## Ribose-phosphate pyrophosphokinase 1 (PRPS1) in Macaca fascicularis

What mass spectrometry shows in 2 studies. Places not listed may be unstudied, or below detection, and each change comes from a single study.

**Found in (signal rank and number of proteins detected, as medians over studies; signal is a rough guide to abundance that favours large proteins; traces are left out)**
• cerebral cortex | #780 of 5300 (1 study)
• spinal cord | #800 of 5200 (1 study)

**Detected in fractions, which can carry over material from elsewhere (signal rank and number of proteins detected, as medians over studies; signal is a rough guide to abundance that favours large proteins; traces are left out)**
• cerebral cortex, synaptosomes | #2200 of 7900 (1 study)